# Zea mays LOC100274292 – Hydroxyproline-rich glycoprotein family protein

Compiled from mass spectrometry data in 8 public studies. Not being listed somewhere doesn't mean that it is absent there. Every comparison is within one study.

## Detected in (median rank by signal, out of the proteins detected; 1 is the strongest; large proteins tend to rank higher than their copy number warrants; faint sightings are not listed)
leaf (Zea mays with Bipolaris maydis)	#99 of 680 (1 study)
root	#270 of 1600 (4 studies, 160 to 320)
leaf	#420 of 1700 (1 study)
root (Zea mays with Herbaspirillum seropedicae)	#470 of 1000 (1 study)

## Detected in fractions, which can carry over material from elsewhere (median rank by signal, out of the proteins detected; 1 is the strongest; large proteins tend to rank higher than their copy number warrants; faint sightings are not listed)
leaf, depleted of abundant proteins	#570 of 2100 (1 study)

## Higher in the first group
drought (10 days) vs well-watered, in inbred B73 [RuBisCO-depleted leaf extracts of maize inbred B73]: 6.1× (n=3)
drought (40% field capacity) vs ambient moisture (80% field capacity), both with autoclaved inoculum [roots of greenhouse-grown maize plants inoculated with Andropogon virginicus soil rhizobiota]: 1.6× (n=3)

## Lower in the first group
live vs autoclaved Andropogon inoculum, both under ambient moisture [roots of greenhouse-grown maize plants inoculated with Andropogon virginicus soil rhizobiota]: 1.9× (n=3)
low nitrogen (10% N) vs high nitrogen (100% N) [roots of popcorn inbred line P2 (high nitrogen use efficiency) at V6 stage]: 2.2× (n=3)